## TG 18:0_40:6

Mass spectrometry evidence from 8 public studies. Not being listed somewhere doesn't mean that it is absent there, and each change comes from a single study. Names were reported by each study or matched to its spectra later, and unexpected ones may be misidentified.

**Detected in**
blood plasma (Homo sapiens)  2 studies
liver (Mus musculus)  2 studies
MCF-7 cells (Homo sapiens)  1 study
A549 cells (Homo sapiens)  1 study
bone marrow-derived macrophages (Mus musculus)  1 study
liver tumor (Mus musculus)  1 study

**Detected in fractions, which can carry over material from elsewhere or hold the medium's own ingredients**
SH-SY5Y cells, endolysosomes (Homo sapiens)  1 study

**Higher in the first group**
bone marrow-derived macrophages from male C57BL/6J mice; acetylated LDL preload vs untreated: 14x (n=4)
bone marrow-derived macrophages from male C57BL/6J mice; TLR3 ligand (48 h) vs untreated: 29x (n=4)
bone marrow-derived macrophages from male C57BL/6J mice; TLR4 ligand (48 h) vs untreated: 35x (n=4)
bone marrow-derived macrophages from male C57BL/6J mice; TLR3 ligand (48 h) vs no ligand, both preloaded with acetylated LDL: 3.7x (n=4); this study has 2 more such comparisons
bone marrow-derived macrophages differentiated in culture from C57BL/6J mice; TLR3 ligand (24 h) vs untreated: 15x (n=4)
bone marrow-derived macrophages differentiated in culture from C57BL/6J mice; TLR4 ligand (24 h) vs untreated: 8.1x (n=4)
bone marrow-derived macrophages differentiated in culture from C57BL/6J mice; TLR3 ligand (48 h) vs untreated: 31x (n=4)
bone marrow-derived macrophages differentiated in culture from C57BL/6J mice; TLR4 ligand (48 h) vs untreated: 15x (n=4)
bone marrow-derived macrophages differentiated in culture from C57BL/6J mice; TLR7 ligand (48 h) vs untreated: 2.2x (n=4)
bone marrow-derived macrophages from C57BL/6J mice; TLR3 ligand (48 h) vs untreated: 57x (n=4)
bone marrow-derived macrophages from C57BL/6J mice; TLR4 ligand (48 h) vs untreated: 13x (n=4)
bone marrow-derived macrophages from C57BL/6J mice; TLR7 ligand (48 h) vs untreated: 5.5x (n=4)
bone marrow-derived macrophages from C57BL/6J mice; TLR9 ligand (48 h) vs untreated: 2.2x (n=4)
bone marrow-derived macrophages from C57BL/6J mice; TLR4 ligand (48 h) vs untreated, in MyD88 knockout: 2.2x (n=4)
bone marrow-derived macrophages from C57BL/6J mice, wild-type; interferon-gamma vs untreated: 2.8x (n=4)
bone marrow-derived macrophages from C57BL/6J mice, wild-type; TLR3 ligand vs untreated: 30x (n=4)
bone marrow-derived macrophages from C57BL/6J mice, wild-type; TLR4 ligand vs untreated: 5.8x (n=4)
bone marrow-derived macrophages from C57BL/6J mice, wild-type; TLR4 ligand plus interferon-gamma vs untreated: 12x (n=4); this study has 2 more such comparisons
liver of adult male C57BL/6N mice; high fat diet vs control diet, both PBS injected: 10x (n=4)
hepatocellular carcinoma tumor tissue of adult male C57BL/6N mice vs liver of adult male C57BL/6N mice; tumor vs adjacent liver, high fat diet with diethylnitrosamine: 3.4x (n=4)
human MCF-7 breast cancer cells; giredestrant (7 days) vs DMSO: 2.7x (n=4)
human MCF-7 breast cancer cells; giredestrant (1 nM, 7 days) vs DMSO: 3.6x (n=4)
human MCF-7 breast cancer cells; palbociclib (200 nM, 7 days) vs DMSO: 2.6x (n=4)
human MCF-7 breast cancer cells; giredestrant plus palbociclib (7 days) vs DMSO: 15x (n=4)

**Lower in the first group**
bone marrow-derived macrophages from male C57BL/6J mice; TLR7 ligand (48 h) vs untreated: 1.5x (n=4)
bone marrow-derived macrophages from male C57BL/6J mice; TLR9 ligand (48 h) vs untreated: quantified only in untreated (n=4)
bone marrow-derived macrophages differentiated in culture from C57BL/6J mice; TLR2 ligand (48 h) vs untreated: 1.5x (n=4)
bone marrow-derived macrophages differentiated in culture from C57BL/6J mice; TLR9 ligand (48 h) vs untreated: 1.5x (n=4)
bone marrow-derived macrophages from C57BL/6J mice, IFNAR knockout; TLR4 ligand vs untreated, in IFNAR knockout cells: 2x (n=4)